Title: RPL7A – Large ribosomal subunit protein uL30z, Arabidopsis thaliana [Q9SAI5]

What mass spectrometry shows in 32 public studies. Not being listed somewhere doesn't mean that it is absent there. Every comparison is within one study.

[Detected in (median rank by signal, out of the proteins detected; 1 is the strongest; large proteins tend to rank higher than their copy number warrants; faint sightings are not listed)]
• mature pollen | #730 of 3700 (1 study)
• whole plant | #1400 of 8500 (2 studies, 1400 to 1500)
• cell suspension culture | #2100 of 4800 (1 study)
• seedling | #2200 of 4900 (9 studies, middle half 1800 to 2800)
• root | #2800 of 6600 (5 studies, 2400 to 3600)
• cultured cells | #2400 of 3500 (3 studies, 1800 to 3300)
• shoot | #3800 of 6100 (2 studies, 3500 to 4200)
• seed | #4700 of 7800 (1 study)

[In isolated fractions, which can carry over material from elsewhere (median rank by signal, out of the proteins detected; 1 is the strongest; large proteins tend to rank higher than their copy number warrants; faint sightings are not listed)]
• inflorescence, nuclei-enriched extract | #570 of 3200 (1 study)
• root, plasma membrane | #860 of 4800 (1 study)
• shoot, thylakoids | #670 of 2600 (1 study)
• cultured cells, clathrin-coated vesicles | #810 of 3400 (1 study)
• cell suspension culture, soluble fraction | #1500 of 6000 (1 study)

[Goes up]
• phosphate vs phosphate-starved [Arabidopsis thaliana suspension cell cultures]: 5.1x (n=4)
• phosphite vs phosphate-starved [Arabidopsis thaliana suspension cell cultures]: 3.5x (n=4)
• imbibed (48 h) vs after-ripened seeds, monosomal fraction [seeds of Arabidopsis thaliana accession Col-0]: 6.6x (n=3)
• imbibed (48 h) vs freshly harvested seeds, polysomal fraction [seeds of Arabidopsis thaliana accession Col-0]: 11x (n=3)
• imbibed (48 h) vs after-ripened seeds, monosomal fraction [seeds of Arabidopsis thaliana accession Cvi-0]: 4.7x (n=3)
• 48 h phosphate resupply vs continued phosphate starvation [shoots of Arabidopsis thaliana seedlings]: 3.1x (n=4)
• proUBQ10::sfGFP-MfnG (OMY-producing) vs wild type [shoots of 14-day-old Arabidopsis thaliana seedlings grown on MS Gelzan plates]: 2.1x (n=3)

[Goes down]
• Cvi-0 vs Col-0, imbibed seeds, monosomal fraction [seeds of Arabidopsis thaliana accession Cvi-0 vs seeds of Arabidopsis thaliana accession Col-0]: 3.5x (n=3)
• Cvi-0 vs Col-0, imbibed seeds, polysomal fraction [seeds of Arabidopsis thaliana accession Cvi-0 vs seeds of Arabidopsis thaliana accession Col-0]: 3x (n=3)
• bpg2 mutant with heterozygous uS10c deletion vs wild type [3-day-old Arabidopsis thaliana seedlings]: 3.1x (n=3)
• cycloheximide (24 h) vs no cycloheximide (24 h), wild type [15-day-old Arabidopsis thaliana Col-0 seedlings grown on MS agar with 1% sucrose]: 2.6x (n=5)
• light-grown vs dark-grown [Arabidopsis thaliana cell suspension cultures]: 1.8x (n=4)
• nitrogen starvation vs control with nitrogen [Arabidopsis thaliana Col-0 plants]: 4.9x (n=4)
• nitrogen starvation vs control with nitrogen, in atg5 knockout [Arabidopsis thaliana plants]: 8.6x (n=4)
• nitrogen starvation vs control with nitrogen, in atg7 knockout [Arabidopsis thaliana plants]: 8.4x (n=4)
• nitrogen starvation vs control with nitrogen, in atg8 nine-gene mutant [Arabidopsis thaliana plants]: 2.8x (n=4)

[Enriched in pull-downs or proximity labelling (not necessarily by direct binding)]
• FUL-GFP pull-down vs control anti-GFP IP without FUL-GFP [anti-GFP immunoprecipitates from nuclei of inflorescence meristems of Arabidopsis thaliana 35S:AP1-GR ap1 cal plants]: quantified only in IM FUL-GFP IP (n=2)
• TRB1-GFP pull-down vs EDS1-GFP background control [anti-GFP pull-downs from nuclei-enriched extracts of leaves of transgenic Arabidopsis thaliana plants]: 2.5x (n=3)
• CASP1-TurboID vs plasma membrane TurboID (SYP122) [streptavidin pull-downs from roots of Arabidopsis thaliana seedlings fed biotin]: quantified only in CASP1-TurboID (n=3)
• VRN1-FLAG line #24 IP vs IP in wild type without the transgene [anti-FLAG immunoprecipitates from crosslinked nuclei of Arabidopsis thaliana seedlings]: 7.7x (n=2)
• VRN1-FLAG line #37 IP vs IP in wild type without the transgene [anti-FLAG immunoprecipitates from crosslinked nuclei of Arabidopsis thaliana seedlings]: 13x (n=2)